## Plasma energy metabolites in CT26 tumor-bearing mice given BST204 (200 mg/kg) with 5-fluorouracil

CT26 colon tumour-bearing BALB/c mice treated with intraperitoneal 5-fluorouracil were additionally given oral BST204, a ginseng-derived preparation investigated for relief of chemotherapy-induced cachexia, at 200 mg/kg. Their plasma was compared with that of mice receiving 5-fluorouracil only, using a targeted panel of glycolytic, pentose phosphate and TCA cycle metabolites.

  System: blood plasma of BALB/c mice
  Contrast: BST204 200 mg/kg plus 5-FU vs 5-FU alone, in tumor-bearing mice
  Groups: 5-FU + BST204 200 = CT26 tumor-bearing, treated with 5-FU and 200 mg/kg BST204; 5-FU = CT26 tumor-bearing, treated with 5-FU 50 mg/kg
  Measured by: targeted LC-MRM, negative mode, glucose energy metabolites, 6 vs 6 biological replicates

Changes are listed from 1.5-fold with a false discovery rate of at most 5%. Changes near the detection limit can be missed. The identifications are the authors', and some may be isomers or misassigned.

Of 17 compounds compared, 5 were higher and none lower in “5-FU + BST204 200” than in “5-FU”.

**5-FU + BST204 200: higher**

| compound | fold | same direction in | q |
| --- | --- | --- | --- |
| Succinic acid | 2.8× | 6/6 | 9e-05 |
| Citric acid | 2.8× | 6/6 | 0.0009 |
| Fumaric acid | 2.3× | 6/6 | 0.008 |
| 6-Phosphogluconic acid | 1.8× | 6/6 | 0.0009 |
| Sedoheptulose 7-phosphate | 1.7× | 6/6 | 0.002 |

The rises are concentrated in the TCA cycle acids succinate, citrate and fumarate and in the pentose phosphate intermediates 6-phosphogluconate and sedoheptulose 7-phosphate.